**Protein content of human MDA-MB-231 breast cancer cells grown in on-top 3D culture (1 to 292 of 9360)**

MDA-MB-231 is a triple-negative, mesenchymal-like human breast cancer cell line that carries a mutant p53 (R280K). Here the endogenous p53 was knocked out by CRISPR/Cas9, and doxycycline-inducible wild-type or R280K p53 was reintroduced. Cells were grown for seven days on top of a basement-membrane gel, some in medium with added cholesterol and some with reduced serum to lower cholesterol. Whole-cell lysates from all conditions are combined here.

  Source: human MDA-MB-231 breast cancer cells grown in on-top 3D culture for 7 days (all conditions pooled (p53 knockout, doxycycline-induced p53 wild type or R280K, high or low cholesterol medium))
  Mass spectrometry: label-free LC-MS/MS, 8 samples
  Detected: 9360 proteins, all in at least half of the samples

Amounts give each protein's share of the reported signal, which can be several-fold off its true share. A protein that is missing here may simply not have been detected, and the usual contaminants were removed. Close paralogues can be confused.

| rank | gene name | description | amount (ppm) |
| --- | --- | --- | --- |
| 1 | VIM | Vimentin | 35000 |
| 2 | H4C1 | Histone H4 | 24000 |
| 3 | PLEC | Plectin | 18000 |
| 4 | ACTB | Actin, cytoplasmic 1 | 10000 |
| 5 | ANXA2 | Annexin A2 | 9500 |
| 6 | LMNA | Prelamin-A/C | 8900 |
| 7 | AHNAK | Neuroblast differentiation-associated protein AHNAK | 6800 |
| 8 | HSPA5 | Endoplasmic reticulum chaperone BiP | 6400 |
| 9 | HNRNPA2B1 | Heterogeneous nuclear ribonucleoproteins A2/B1 | 6300 |
| 10 | ATP5F1B | ATP synthase F(1) complex subunit beta, mitochondrial | 5900 |
| 11 | PKM | Pyruvate kinase PKM | 5900 |
| 12 | CTSD | Cathepsin D | 5800 |
| 13 | FLNA | Filamin-A | 5600 |
| 14 | ENO1 | Alpha-enolase | 5200 |
| 15 | MDH2 | Malate dehydrogenase, mitochondrial | 5200 |
| 16 | H2BC12 | Histone H2B type 1-K | 4900 |
| 17 | LDHA | L-lactate dehydrogenase A chain | 4800 |
| 18 | KRT8 | Keratin, type II cytoskeletal 8 | 4300 |
| 19 | ACTBL2 | Beta-actin-like protein 2 | 4100 |
| 20 | PPIA | Peptidyl-prolyl cis-trans isomerase A | 3800 |
| 21 | YWHAZ | 14-3-3 protein zeta/delta | 3800 |
| 22 | HSP90B1 | Endoplasmin | 3800 |
| 23 | HNRNPK | Heterogeneous nuclear ribonucleoprotein K | 3600 |
| 24 | H1-4 | Histone H1.4 | 3600 |
| 25 | HSPA9 | Stress-70 protein, mitochondrial | 3600 |
| 26 | P4HB | Protein disulfide-isomerase | 3500 |
| 27 | CLTC | Clathrin heavy chain 1 | 3500 |
| 28 | ATP5F1A | ATP synthase F(1) complex subunit alpha, mitochondrial | 3500 |
| 29 | PGK1 | Phosphoglycerate kinase 1 | 3400 |
| 30 | HSPE1 | 10 kDa heat shock protein, mitochondrial | 3300 |
| 31 | HSPA8 | Heat shock cognate 71 kDa protein | 3300 |
| 32 | PRKDC | DNA-dependent protein kinase catalytic subunit | 3200 |
| 33 | GAPDH | Glyceraldehyde-3-phosphate dehydrogenase | 3100 |
| 34 | KRT7 | Keratin, type II cytoskeletal 7 | 3100 |
| 35 | HSPD1 | 60 kDa heat shock protein, mitochondrial | 3000 |
| 36 | EEF2 | Elongation factor 2 | 3000 |
| 37 | MYH9 | Myosin-9 | 2900 |
| 38 | FLNB | Filamin-B | 2900 |
| 39 | HNRNPA1 | Heterogeneous nuclear ribonucleoprotein A1 | 2800 |
| 40 | DYNC1H1 | Cytoplasmic dynein 1 heavy chain 1 | 2700 |
| 41 | PRDX3 | Thioredoxin-dependent peroxide reductase, mitochondrial | 2700 |
| 42 | HNRNPM | Heterogeneous nuclear ribonucleoprotein M | 2700 |
| 43 | CANX | Calnexin | 2600 |
| 44 | SLC25A3 | Solute carrier family 25 member 3 | 2600 |
| 45 | PDIA3 | Protein disulfide-isomerase A3 | 2600 |
| 46 | TGM2 | Protein-glutamine gamma-glutamyltransferase 2 | 2500 |
| 47 | GANAB | Neutral alpha-glucosidase AB | 2500 |
| 48 | VDAC1 | Non-selective voltage-gated ion channel VDAC1 | 2500 |
| 49 | PFN1 | Profilin-1 | 2500 |
| 50 | RPS27A | Ubiquitin-ribosomal protein eS31 fusion protein | 2400 |
| 51 | PDIA4 | Protein disulfide-isomerase A4 | 2400 |
| 52 | VCP | Transitional endoplasmic reticulum ATPase | 2300 |
| 53 | ANXA5 | Annexin A5 | 2300 |
| 54 | DHX9 | ATP-dependent RNA helicase A | 2300 |
| 55 | KRT18 | Keratin, type I cytoskeletal 18 | 2300 |
| 56 | H2BC20P | Putative histone H2B type 2-C | 2300 |
| 57 | FASN | Fatty acid synthase | 2200 |
| 58 | PRDX6 | Peroxiredoxin-6 | 2200 |
| 59 | CALR | Calreticulin | 2100 |
| 60 | MYOF | Myoferlin | 2100 |
| 61 | SND1 | Staphylococcal nuclease domain-containing protein 1 | 2100 |
| 62 | HNRNPU | Heterogeneous nuclear ribonucleoprotein U | 2100 |
| 63 | RPS3 | Small ribosomal subunit protein uS3 | 2000 |
| 64 | HSPG2 | Basement membrane-specific heparan sulfate proteoglycan core protein | 2000 |
| 65 | FKBP5 | Peptidyl-prolyl cis-trans isomerase FKBP5 | 2000 |
| 66 | ITGB1 | Integrin beta-1 | 2000 |
| 67 | CLIC1 | Chloride intracellular channel protein 1 | 2000 |
| 68 | ALDOA | Fructose-bisphosphate aldolase A | 2000 |
| 69 | ACTN4 | Alpha-actinin-4 | 2000 |
| 70 | KRT19 | Keratin, type I cytoskeletal 19 | 2000 |
| 71 | G6PD | Glucose-6-phosphate 1-dehydrogenase | 1900 |
| 72 | PPIB | Peptidyl-prolyl cis-trans isomerase B | 1800 |
| 73 | TUBA1C | Tubulin alpha-1C chain | 1800 |
| 74 | TLN1 | Talin-1 | 1800 |
| 75 | NPM1 | Nucleophosmin | 1800 |
| 76 | RPL7 | Large ribosomal subunit protein uL30 | 1800 |
| 77 | IQGAP1 | Ras GTPase-activating-like protein IQGAP1 | 1800 |
| 78 | LRPPRC | Leucine-rich PPR motif-containing protein, mitochondrial | 1800 |
| 79 | CALU | Calumenin | 1700 |
| 80 | NAMPT | Nicotinamide phosphoribosyltransferase | 1700 |
| 81 | NCL | Nucleolin | 1700 |
| 82 | CKAP4 | Cytoskeleton-associated protein 4 | 1700 |
| 83 | TPI1 | Triosephosphate isomerase | 1700 |
| 84 | SPTAN1 | Spectrin alpha chain, non-erythrocytic 1 | 1700 |
| 85 | CPD | Carboxypeptidase D | 1600 |
| 86 | CFL1 | Cofilin-1 | 1600 |
| 87 | EEF1A1P5 | Putative elongation factor 1-alpha-like 3 | 1600 |
| 88 | XRCC6 | X-ray repair cross-complementing protein 6 | 1600 |
| 89 | CCT8 | T-complex protein 1 subunit theta | 1500 |
| 90 | YWHAE | 14-3-3 protein epsilon | 1500 |
| 91 | ACTA2 | Actin, aortic smooth muscle | 1500 |
| 92 | VDAC2 | Non-selective voltage-gated ion channel VDAC2 | 1500 |
| 93 | MGST1 | Microsomal glutathione S-transferase 1 | 1500 |
| 94 | WDR1 | WD repeat-containing protein 1 | 1500 |
| 95 | RRBP1 | Ribosome-binding protein 1 | 1500 |
| 96 | CTSB | Cathepsin B | 1500 |
| 97 | EEF1G | Elongation factor 1-gamma | 1400 |
| 98 | TTC13 | Tetratricopeptide repeat protein 13 | 1400 |
| 99 | SLC25A5 | ADP/ATP translocase 2 | 1400 |
| 100 | HSPA1A | Heat shock 70 kDa protein 1A | 1400 |
| 101 | KHSRP | Far upstream element-binding protein 2 | 1400 |
| 102 | HSP90AB1 | Heat shock protein HSP 90-beta | 1400 |
| 103 | TXNDC5 | Thioredoxin domain-containing protein 5 | 1400 |
| 104 | SFPQ | Splicing factor, proline- and glutamine-rich | 1400 |
| 105 | ANXA1 | Annexin A1 | 1300 |
| 106 | ILF3 | Interleukin enhancer-binding factor 3 | 1300 |
| 107 | PRDX1 | Peroxiredoxin-1 | 1300 |
| 108 | LGALS1 | Galectin-1 | 1300 |
| 109 | AKR1B1 | Aldo-keto reductase family 1 member B1 | 1300 |
| 110 | PHB1 | Prohibitin 1 | 1300 |
| 111 | MACROH2A1 | Core histone macro-H2A.1 | 1300 |
| 112 | SPTBN1 | Spectrin beta chain, non-erythrocytic 1 | 1300 |
| 113 | ACLY | ATP-citrate synthase | 1300 |
| 114 | CCT2 | T-complex protein 1 subunit beta | 1300 |
| 115 | VCL | Vinculin | 1300 |
| 116 | HSP90AA1 | Heat shock protein HSP 90-alpha | 1200 |
| 117 | UBA1 | Ubiquitin-like modifier-activating enzyme 1 | 1200 |
| 118 | RACK1 | Small ribosomal subunit protein RACK1 | 1200 |
| 119 | GLUD1 | Glutamate dehydrogenase 1, mitochondrial | 1200 |
| 120 | RPL18 | Large ribosomal subunit protein eL18 | 1200 |
| 121 | TALDO1 | Transaldolase | 1200 |
| 122 | HLA-C | HLA class I histocompatibility antigen, C alpha chain | 1200 |
| 123 | RPL7A | Large ribosomal subunit protein eL8 | 1200 |
| 124 | H2AC11 | Histone H2A type 1 | 1200 |
| 125 | KPNB1 | Importin subunit beta-1 | 1200 |
| 126 | CCT3 | T-complex protein 1 subunit gamma | 1200 |
| 127 | HNRNPA3 | Heterogeneous nuclear ribonucleoprotein A3 | 1100 |
| 128 | PDIA6 | Protein disulfide-isomerase A6 | 1100 |
| 129 | RPN1 | Dolichyl-diphosphooligosaccharide--protein glycosyltransferase subunit 1 | 1100 |
| 130 | EIF4A1 | Eukaryotic initiation factor 4A-I | 1100 |
| 131 | RPS10 | Small ribosomal subunit protein eS10 | 1100 |
| 132 | STIP1 | Stress-induced-phosphoprotein 1 | 1100 |
| 133 | GDI2 | Rab GDP dissociation inhibitor beta | 1100 |
| 134 | RPS16 | Small ribosomal subunit protein uS9 | 1100 |
| 135 | ACTN1 | Alpha-actinin-1 | 1100 |
| 136 | ANXA6 | Annexin A6 | 1100 |
| 137 | LMNB2 | Lamin-B2 | 1100 |
| 138 | TFRC | Transferrin receptor protein 1 | 1100 |
| 139 | LMNB1 | Lamin-B1 | 1100 |
| 140 | ILF2 | Interleukin enhancer-binding factor 2 | 1100 |
| 141 | XRCC5 | X-ray repair cross-complementing protein 5 | 1100 |
| 142 | PRKCSH | Glucosidase 2 subunit beta | 1100 |
| 143 | BSG | Basigin | 1100 |
| 144 | SRSF1 | Serine/arginine-rich splicing factor 1 | 1100 |
| 145 | CYB5R3 | NADH-cytochrome b5 reductase 3 | 1000 |
| 146 | MSN | Moesin | 1000 |
| 147 | RAN | GTP-binding nuclear protein Ran | 1000 |
| 148 | THBS1 | Thrombospondin-1 | 1000 |
| 149 | RPS18 | Small ribosomal subunit protein uS13 | 1000 |
| 150 | CS | Citrate synthase, mitochondrial | 1000 |
| 151 | HSD17B4 | Peroxisomal multifunctional enzyme type 2 | 1000 |
| 152 | RPL27A | Large ribosomal subunit protein uL15 | 1000 |
| 153 | SNRNP200 | U5 small nuclear ribonucleoprotein 200 kDa helicase | 1000 |
| 154 | HADHA | Trifunctional enzyme subunit alpha, mitochondrial | 990 |
| 155 | TKT | Transketolase | 990 |
| 156 | SLC25A24 | Mitochondrial adenyl nucleotide antiporter SLC25A24 | 990 |
| 157 | YWHAB | 14-3-3 protein beta/alpha | 990 |
| 158 | RCN1 | Reticulocalbin-1 | 990 |
| 159 | HYOU1 | Hypoxia up-regulated protein 1 | 980 |
| 160 | TAGLN2 | Transgelin-2 | 980 |
| 161 | HNRNPC | Heterogeneous nuclear ribonucleoproteins C1/C2 | 980 |
| 162 | APMAP | Adipocyte plasma membrane-associated protein | 980 |
| 163 | RPL4 | Large ribosomal subunit protein uL4 | 970 |
| 164 | ATP5PO | ATP synthase peripheral stalk subunit OSCP, mitochondrial | 970 |
| 165 | DDX21 | Nucleolar RNA helicase 2 | 970 |
| 166 | HM13 | Signal peptide peptidase | 970 |
| 167 | TUFM | Elongation factor Tu, mitochondrial | 970 |
| 168 | DDX5 | Probable ATP-dependent RNA helicase DDX5 | 960 |
| 169 | TXNRD1 | Thioredoxin reductase 1, cytoplasmic | 960 |
| 170 | DARS1 | Aspartate--tRNA ligase, cytoplasmic | 950 |
| 171 | RPLP0 | Large ribosomal subunit protein uL10 | 950 |
| 172 | HNRNPR | Heterogeneous nuclear ribonucleoprotein R | 940 |
| 173 | RPL17 | Large ribosomal subunit protein uL22 | 930 |
| 174 | FN1 | Fibronectin | 930 |
| 175 | EPRS1 | Bifunctional glutamate/proline--tRNA ligase | 930 |
| 176 | GSTP1 | Glutathione S-transferase P | 930 |
| 177 | IARS2 | Isoleucine--tRNA ligase, mitochondrial | 920 |
| 178 | CSE1L | Exportin-2 | 900 |
| 179 | EPHX1 | Epoxide hydrolase 1 | 900 |
| 180 | RPL6 | Large ribosomal subunit protein eL6 | 900 |
| 181 | VARS1 | Valine--tRNA ligase | 890 |
| 182 | COL4A2 | Collagen alpha-2(IV) chain | 890 |
| 183 | RPS14 | Small ribosomal subunit protein uS11 | 880 |
| 184 | LRRC59 | Leucine-rich repeat-containing protein 59 | 880 |
| 185 | EIF3A | Eukaryotic translation initiation factor 3 subunit A | 870 |
| 186 | ACAT1 | Acetyl-CoA acetyltransferase, mitochondrial | 860 |
| 187 | SF3B2 | Splicing factor 3B subunit 2 | 860 |
| 188 | DDB1 | DNA damage-binding protein 1 | 860 |
| 189 | COX4I1 | Cytochrome c oxidase subunit 4 isoform 1, mitochondrial | 860 |
| 190 | NONO | Non-POU domain-containing octamer-binding protein | 860 |
| 191 | ACSL1 | Long-chain-fatty-acid--CoA ligase 1 | 860 |
| 192 | HMGA1 | High mobility group protein HMG-I/HMG-Y | 860 |
| 193 | TCP1 | T-complex protein 1 subunit alpha | 850 |
| 194 | EEF1D | Elongation factor 1-delta | 850 |
| 195 | PRPF8 | Pre-mRNA-processing-splicing factor 8 | 850 |
| 196 | COPA | Coatomer subunit alpha | 850 |
| 197 | HNRNPL | Heterogeneous nuclear ribonucleoprotein L | 830 |
| 198 | HNRNPD | Heterogeneous nuclear ribonucleoprotein D0 | 830 |
| 199 | SQOR | Sulfide:quinone oxidoreductase, mitochondrial | 820 |
| 200 | RPS7 | Small ribosomal subunit protein eS7 | 820 |
| 201 | HK1 | Hexokinase-1 | 820 |
| 202 | SERPINH1 | Serpin H1 | 820 |
| 203 | IMMT | MICOS complex subunit MIC60 | 820 |
| 204 | RPS12 | Small ribosomal subunit protein eS12 | 810 |
| 205 | COPB1 | Coatomer subunit beta | 810 |
| 206 | MFGE8 | Lactadherin | 810 |
| 207 | NNT | NAD(P) transhydrogenase, mitochondrial | 810 |
| 208 | DDOST | Dolichyl-diphosphooligosaccharide--protein glycosyltransferase 48 kDa subunit | 800 |
| 209 | SSB | Lupus La protein | 800 |
| 210 | DECR1 | 2,4-dienoyl-CoA reductase [(3E)-enoyl-CoA-producing], mitochondrial | 800 |
| 211 | ACADVL | Very long-chain specific acyl-CoA dehydrogenase, mitochondrial | 800 |
| 212 | RPS2 | Small ribosomal subunit protein uS5 | 790 |
| 213 | PARP1 | Poly [ADP-ribose] polymerase 1 | 790 |
| 214 | CD44 | CD44 antigen | 790 |
| 215 | ITPR3 | Inositol 1,4,5-trisphosphate-gated calcium channel ITPR3 | 790 |
| 216 | MATR3 | Matrin-3 | 780 |
| 217 | PTBP1 | Polypyrimidine tract-binding protein 1 | 780 |
| 218 | BCAP31 | B-cell receptor-associated protein 31 | 770 |
| 219 | PHB2 | Prohibitin-2 | 770 |
| 220 | HSP90AB2P | Putative heat shock protein HSP 90-beta 2 | 770 |
| 221 | IARS1 | Isoleucine--tRNA ligase, cytoplasmic | 760 |
| 222 | CCT5 | T-complex protein 1 subunit epsilon | 760 |
| 223 | PDHA1 | Pyruvate dehydrogenase E1 component subunit alpha, somatic form, mitochondrial | 750 |
| 224 | SNRPD3 | Small nuclear ribonucleoprotein Sm D3 | 750 |
| 225 | RPL22 | Large ribosomal subunit protein eL22 | 750 |
| 226 | PRMT1 | Protein arginine N-methyltransferase 1 | 750 |
| 227 | RPL5 | Large ribosomal subunit protein uL18 | 740 |
| 228 | AHCY | Adenosylhomocysteinase | 740 |
| 229 | MAP4 | Microtubule-associated protein 4 | 740 |
| 230 | LARS1 | Leucine--tRNA ligase, cytoplasmic | 740 |
| 231 | RPL14 | Large ribosomal subunit protein eL14 | 740 |
| 232 | PAICS | Bifunctional phosphoribosylaminoimidazole carboxylase/phosphoribosylaminoimidazole succinocarboxamide synthetase | 740 |
| 233 | LMAN2 | Vesicular integral-membrane protein VIP36 | 740 |
| 234 | PABPC1 | Polyadenylate-binding protein 1 | 730 |
| 235 | GPI | Glucose-6-phosphate isomerase | 730 |
| 236 | STMN1 | Stathmin | 730 |
| 237 | S100A11 | Protein S100-A11 | 720 |
| 238 | RPL13 | Large ribosomal subunit protein eL13 | 720 |
| 239 | MVP | Major vault protein | 720 |
| 240 | TXN | Thioredoxin | 720 |
| 241 | RPL27 | Large ribosomal subunit protein eL27 | 710 |
| 242 | NME2 | Nucleoside diphosphate kinase B | 710 |
| 243 | RPS9 | Small ribosomal subunit protein uS4 | 710 |
| 244 | RPN2 | Dolichyl-diphosphooligosaccharide--protein glycosyltransferase subunit 2 | 710 |
| 245 | HSPA4 | Heat shock 70 kDa protein 4 | 710 |
| 246 | ACTR3 | Actin-related protein 3 | 710 |
| 247 | MYL6 | Myosin light polypeptide 6 | 710 |
| 248 | RPS3A | Small ribosomal subunit protein eS1 | 710 |
| 249 | RPS28 | Small ribosomal subunit protein eS28 | 690 |
| 250 | RPSA | Small ribosomal subunit protein uS2 | 690 |
| 251 | RPL10A | Large ribosomal subunit protein uL1 | 690 |
| 252 | ACTR2 | Actin-related protein 2 | 690 |
| 253 | NPEPPS | Puromycin-sensitive aminopeptidase | 690 |
| 254 | TPR | Nucleoprotein TPR | 680 |
| 255 | ACO2 | Aconitate hydratase, mitochondrial | 680 |
| 256 | HNRNPUL2 | Heterogeneous nuclear ribonucleoprotein U-like protein 2 | 680 |
| 257 | GPD2 | Glycerol-3-phosphate dehydrogenase, mitochondrial | 680 |
| 258 | GSTO1 | Glutathione S-transferase omega-1 | 680 |
| 259 | RPLP2 | Large ribosomal subunit protein P2 | 680 |
| 260 | PPP2R1A | Serine/threonine-protein phosphatase 2A 65 kDa regulatory subunit A alpha isoform | 670 |
| 261 | SF3B1 | Splicing factor 3B subunit 1 | 670 |
| 262 | DPYSL2 | Dihydropyrimidinase-related protein 2 | 670 |
| 263 | RARS1 | Arginine--tRNA ligase, cytoplasmic | 670 |
| 264 | CAVIN1 | Caveolae-associated protein 1 | 670 |
| 265 | S100A4 | Protein S100-A4 | 670 |
| 266 | RPL24 | Large ribosomal subunit protein eL24 | 660 |
| 267 | RPL30 | Large ribosomal subunit protein eL30 | 660 |
| 268 | H2AZ1 | Histone H2A.Z | 660 |
| 269 | CAPN2 | Calpain-2 catalytic subunit | 660 |
| 270 | IGF2R | Cation-independent mannose-6-phosphate receptor | 660 |
| 271 | RPL13A | Large ribosomal subunit protein uL13 | 660 |
| 272 | RTN4 | Reticulon-4 | 650 |
| 273 | SF3B3 | Splicing factor 3B subunit 3 | 650 |
| 274 | PC | Pyruvate carboxylase, mitochondrial | 650 |
| 275 | GSTK1 | Glutathione S-transferase kappa 1 | 650 |
| 276 | MYO1B | Unconventional myosin-Ib | 640 |
| 277 | MKI67 | Proliferation marker protein Ki-67 | 640 |
| 278 | HADHB | Trifunctional enzyme subunit beta, mitochondrial | 640 |
| 279 | LGALS3BP | Galectin-3-binding protein | 640 |
| 280 | ATP1A1 | Sodium/potassium-transporting ATPase subunit alpha-1 | 640 |
| 281 | PA2G4 | Proliferation-associated protein 2G4 | 640 |
| 282 | RPL15 | Large ribosomal subunit protein eL15 | 640 |
| 283 | RAB7A | Ras-related protein Rab-7a | 640 |
| 284 | ITGA3 | Integrin alpha-3 | 640 |
| 285 | SDHA | Succinate dehydrogenase [ubiquinone] flavoprotein subunit, mitochondrial | 630 |
| 286 | CCT4 | T-complex protein 1 subunit delta | 630 |
| 287 | EFTUD2 | 116 kDa U5 small nuclear ribonucleoprotein component | 630 |
| 288 | GCN1 | Stalled ribosome sensor GCN1 | 630 |
| 289 | CAP1 | Adenylyl cyclase-associated protein 1 | 630 |
| 290 | SHMT2 | Serine hydroxymethyltransferase, mitochondrial | 630 |
| 291 | CCT6A | T-complex protein 1 subunit zeta | 630 |
| 292 | PFKP | ATP-dependent 6-phosphofructokinase, platelet type | 630 |

Vimentin heads the list, as expected for this mesenchymal-like line. Keratins 7 and 8 also rank high, alongside glycolytic enzymes (PKM, ENO1, LDHA, PGK1, GAPDH) and ER chaperones (BiP, endoplasmin, PDI). Because the cells sit on a basement-membrane gel, some extracellular-matrix proteins in the lysate may come from the gel rather than the cells.